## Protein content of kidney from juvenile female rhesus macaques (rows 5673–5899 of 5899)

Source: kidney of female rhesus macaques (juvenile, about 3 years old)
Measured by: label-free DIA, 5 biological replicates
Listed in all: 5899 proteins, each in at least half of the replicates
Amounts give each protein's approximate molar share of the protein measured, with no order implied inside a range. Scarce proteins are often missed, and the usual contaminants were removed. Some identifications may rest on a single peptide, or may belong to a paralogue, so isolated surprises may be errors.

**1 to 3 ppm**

| id | name |
| --- | --- |
| A0A0H4LJI9 | Immunglobulin light chain variable region |
| A0A1D5Q1X0 |  |
| A0A1D5Q4T1 |  |
| A0A1D5Q685 |  |
| A0A1D5Q6B9 |  |
| A0A1D5Q7F5 |  |
| A0A1D5Q7W8 |  |
| A0A1D5QAN2 |  |
| A0A1D5QBM1 |  |
| A0A1D5QD88 |  |
| A0A1D5QEA3 |  |
| A0A1D5QEU9 |  |
| A0A1D5QG30 |  |
| A0A1D5QLZ6 |  |
| A0A1D5QMJ9 |  |
| A0A1D5QPQ1 |  |
| A0A1D5QSV4 |  |
| A0A1D5QTJ2 |  |
| A0A1D5QVS9 |  |
| A0A1D5QW30 |  |
| A0A1D5QWF5 |  |
| A0A1D5R525 |  |
| A0A1D5R7C9 |  |
| A0A1D5R859 |  |
| A0A1D5RBM1 |  |
| A0A1D5RHF9 | Interferon-induced transmembrane protein 1 |
| A0A1D5RK09 |  |
| ABCD4 | Lysosomal cobalamin transporter ABCD4 |
| AFF4 | ALF transcription elongation factor 4 |
| AP5B1 | AP-5 complex subunit beta-1 |
| APOF | Apolipoprotein F |
| ASAP2 | ArfGAP with SH3 domain, ankyrin repeat and PH domain 2 |
| ATP6V1H | V-type proton ATPase subunit H |
| B3GALT6 | Hexosyltransferase |
| B3GAT3 | Galactosylgalactosylxylosylprotein 3-beta-glucuronosyltransferase |
| B6CJX9 |  |
| C14orf101 | Transmembrane protein 260 |
| C3orf78 | Ubiquinol-cytochrome c reductase complex assembly factor 5 |
| CANT1 | Soluble calcium-activated nucleotidase 1 |
| CELSR2 | Cadherin EGF LAG seven-pass G-type receptor 2 |
| CNNM3 | Metal transporter |
| CRYBG1 | Crystallin beta-gamma domain containing 1 |
| CTTNBP2NL | CTTNBP2 N-terminal like |
| CXXC1 | CXXC-type zinc finger protein 1 |
| CYB561 | Transmembrane ascorbate-dependent reductase CYB561 |
| DBH | Dopamine beta-hydroxylase |
| DCP1A | 5'-(N(7)-methylguanosine 5'-triphospho)-[mRNA] hydrolase |
| DDX60 | RNA helicase |
| EGK_06692 | Microtubule associated protein 6 |
| EGK_06931 | SID1 transmembrane family member 2 |
| EGK_07223 | Retinoic acid receptor RXR |
| EGK_08824 | Phosphoinositide phospholipase C |
| EGK_09969 | tRNA-dihydrouridine(47) synthase [NAD(P)(+)] |
| EGK_10274 | Epidermal growth factor receptor substrate 15-like 1 |
| EGK_11408 | RAF proto-oncogene serine/threonine-protein kinase |
| EGK_13404 | MICAL like 2 |
| EGK_14938 | Tight junction-associated protein 1 domain-containing protein |
| EGK_18257 | Cell cycle control protein |
| EGK_18504 | Serpin domain-containing protein |
| ELANE | Elastase, neutrophil expressed |
| ENPP5 | Ectonucleotide pyrophosphatase/phosphodiesterase family member 5 |
| EPN2 | Epsin 2 |
| ERCC4 | DNA repair endonuclease XPF |
| EXOSC4 | Exosome complex component RRP41 |
| F6TVW3 |  |
| F6W271 |  |
| F6WN61 |  |
| F6XAG6 |  |
| F6XPG7 |  |
| F7A560 |  |
| F7D5B3 |  |
| F7DBY6 |  |
| F7F0T6 |  |
| F7G9T2 |  |
| F7GAP2 |  |
| F7HP24 |  |
| FAM195A | MAPK regulated corepressor interacting protein 2 |
| FERRY3 | FERRY endosomal RAB5 effector complex subunit 3 |
| FHOD1 | Formin homology 2 domain containing 1 |
| FRMD3 | FERM domain-containing protein 3 |
| FSTL1 | Follistatin-related protein 1 |
| G7MS36 |  |
| GDPGP1 | GDP-D-glucose phosphorylase 1 |
| GEMIN5 | Gem-associated protein 5 |
| GJB1 | Gap junction protein |
| GPN1 | GPN-loop GTPase |
| HERPUD1 | Homocysteine inducible ER protein with ubiquitin like domain 1 |
| HIRA | Protein HIRA |
| HVCN1 | Voltage-gated hydrogen channel 1 |
| IFT172 | Intraflagellar transport protein 172 homolog |
| IGSF3 | Immunoglobulin superfamily member 3 |
| IMP4 | IMP U3 small nucleolar ribonucleoprotein 4 |
| IREB2 | Iron-responsive element-binding protein 2 |
| ITGA2 | Integrin alpha-2 |
| ITGA7 | Integrin subunit alpha 7 |
| KIF13A | Kinesin family member 13A |
| KIT | Mast/stem cell growth factor receptor |
| LCAT | Phosphatidylcholine-sterol acyltransferase |
| LOC106992311 | Zinc finger protein 43 |
| LOC712294 | E3 ubiquitin-protein ligase HERC2 |
| LOC712661 | Perilipin |
| LPCAT1 | Lysophosphatidylcholine acyltransferase 1 |
| LTBP2 | Latent-transforming growth factor beta-binding protein 2 |
| MALT1 | Paracaspase |
| Mamu-DPB | MHC class II antigen |
| MAPKAP1 | Target of rapamycin complex 2 subunit MAPKAP1 |
| MCM3AP | Germinal-center associated nuclear protein |
| ME1 | Malic enzyme |
| MED11 | Mediator of RNA polymerase II transcription subunit 11 |
| METTL13 | eEF1A lysine and N-terminal methyltransferase |
| MX1 | Interferon-induced GTP-binding protein Mx1 |
| MX2 | Interferon-induced GTP-binding protein Mx2 |
| MYCBP2 | E3 ubiquitin-protein ligase MYCBP2 |
| MYL6B | Myosin light chain 6B |
| NDOR1 | NADPH-dependent diflavin oxidoreductase 1 |
| NLRX1 | NLR family member X1 |
| NME7 | Nucleoside diphosphate kinase homolog 7 |
| NOP10 | H/ACA ribonucleoprotein complex subunit 3 |
| PCNT | Pericentrin |
| PHLDA3 | Pleckstrin homology-like domain family A member 3 |
| PIGM | GPI alpha-1,4-mannosyltransferase I, catalytic subunit |
| PIK3CB | Phosphatidylinositol 4,5-bisphosphate 3-kinase catalytic subunit beta isoform |
| PPP1R14A | Protein phosphatase 1 regulatory subunit 14 |
| PRKD3 | Serine/threonine-protein kinase |
| PSMG1 | Proteasome assembly chaperone 1 |
| PTPN2 | Tyrosine-protein phosphatase non-receptor type |
| PTPRJ | protein-tyrosine-phosphatase |
| PUS7 | Pseudouridylate synthase 7 homolog |
| PUSL1 | tRNA pseudouridine synthase |
| RANGRF | Ran guanine nucleotide release factor |
| RBM28 | RNA-binding protein 28 |
| RFC1 | Replication factor C subunit 1 |
| RMND5A | RING-type E3 ubiquitin transferase |
| RNF149 | E3 ubiquitin-protein ligase RNF149 |
| RNGTT | mRNA-capping enzyme |
| SELENOT | Selenoprotein T |
| SERPINA7 | Alpha-1-antitrypsin |
| SH3BP2 | SH3 domain binding protein 2 |
| SHARPIN | Sharpin |
| SIGLEC1 | Sialoadhesin |
| SNX33 | Sorting nexin |
| SSNA1 | SS nuclear autoantigen 1 |
| STARD5 | StAR related lipid transfer domain containing 5 |
| STK4 | Serine/threonine-protein kinase 4 |
| SYNE3 | Nesprin-3 |
| SYNM | Synemin |
| TAF7 | Transcription initiation factor TFIID subunit 7 |
| TANC1 | Protein TANC1 isoform 1 |
| TBK1 | Serine/threonine-protein kinase TBK1 |
| TERF2 | Telomeric repeat-binding factor 2 |
| TMEM165 | GDT1 family protein |
| TOP3B | DNA topoisomerase |
| TRIO | non-specific serine/threonine protein kinase |
| TRUB1 | Pseudouridylate synthase TRUB1 |
| TYSND1 | Peroxisomal leader peptide-processing protease |
| UPF3B | UPF3B regulator of nonsense mediated mRNA decay |
| VLDLR | Very low-density lipoprotein receptor |
| VPS37B | VPS37B subunit of ESCRT-I |
| WAPL | Wings apart-like protein homolog |

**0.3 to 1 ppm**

| gene or accession | name |
| --- | --- |
| A0A0H4LFJ0 | Immunglobulin light chain variable region |
| A0A1D5Q2Z9 |  |
| A0A1D5Q4U7 |  |
| A0A1D5Q946 |  |
| A0A1D5QAV8 |  |
| A0A1D5QD62 |  |
| A0A1D5QG13 |  |
| A0A1D5QY58 |  |
| A0A1D5QY76 |  |
| A0A1D5QYL9 |  |
| A0A1D5RBI6 |  |
| A0A1D5RHH5 |  |
| ADIPOQ | Adiponectin, C1Q and collagen domain containing |
| ARAP3 | Arf-GAP with Rho-GAP domain, ANK repeat and PH domain-containing protein 3 |
| BCAP29 | tRNA-dihydrouridine(20a/20b) synthase [NAD(P)+]-like |
| BCR | BCR activator of RhoGEF and GTPase |
| BRD1 | Bromodomain containing 1 |
| CARNMT1 | Carnosine N-methyltransferase |
| CDH13 | Cadherin-13 |
| CDK14 | Cyclin-dependent kinase 14 |
| CDK19 | cyclin-dependent kinase |
| CPEB4 | Cytoplasmic polyadenylation element binding protein 4 |
| DUSP12 | Dual specificity protein phosphatase 12 |
| EGK_00431 | Keratinocyte differentiation factor 1 |
| EGK_03896 | Interleukin-1 receptor-associated kinase 3 |
| EGK_06107 | Integrator complex subunit 5 |
| EGK_06286 | Protein FAM180B |
| EGK_06376 | DEP domain-containing protein 7 |
| EGK_10239 | Rho GTPase-activating protein SYDE1 |
| EGK_17843 | RCC1 domain-containing protein 1 |
| EGK_18054 | Importin N-terminal domain-containing protein |
| EVL | Ena/VASP-like protein |
| F6T6Q3 |  |
| F6Z1H5 |  |
| F7A8N0 |  |
| F7H239 |  |
| FHIP1A | FHF complex subunit HOOK interacting protein 1A |
| GTF2A2 | Transcription initiation factor IIA subunit 2 |
| HS6ST2 | Heparan-sulfate 6-O-sulfotransferase |
| ITGA9 | Integrin alpha-9 |
| KIF1B | plus-end-directed kinesin ATPase |
| MCM3 | DNA replication licensing factor MCM3 |
| MDN1 | Midasin |
| MTUS1 | Microtubule associated scaffold protein 1 |
| NINJ1 | Ninjurin-1 |
| PAFAH2 | Platelet-activating factor acetylhydrolase |
| RFX1 | Regulatory factor X1 |
| RINT1 | RAD50-interacting protein 1 |
| RRP15 | RRP15-like protein |
| SMARCD3 | SWI/SNF related, matrix associated, actin dependent regulator of chromatin, subfamily d, member 3 |
| SMIM1 | Small integral membrane protein 1 |
| TBC1D20 | TBC1 domain family member 20 |
| TXNL4A | Thioredoxin-like protein |
| UBE3B | Ubiquitin-protein ligase E3B |
| UTP14A | UTP14A small subunit processome component |
| VANGL2 | Vang-like protein |
| WDR47 | WD repeat domain 47 |
| WIZ | WIZ zinc finger |
| ZMYM3 | Zinc finger MYM-type containing 3 |

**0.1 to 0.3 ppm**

| id | protein name |
| --- | --- |
| A0A1D5QRR7 |  |
| A0A1D5RCR3 |  |
| EGK_04409 | Origin recognition complex subunit 4 |
| EGK_05080 | Uncharacterized protein |
| EGK_18323 | Enhancer of rudimentary homolog |
| F7A8G3 | Ig-like domain-containing protein |
| SIRT4 | NAD-dependent protein lipoamidase sirtuin-4, mitochondrial |
| ZNF787 | Zinc finger protein 787 |
| ZYG11B | Protein zyg-11 homolog B |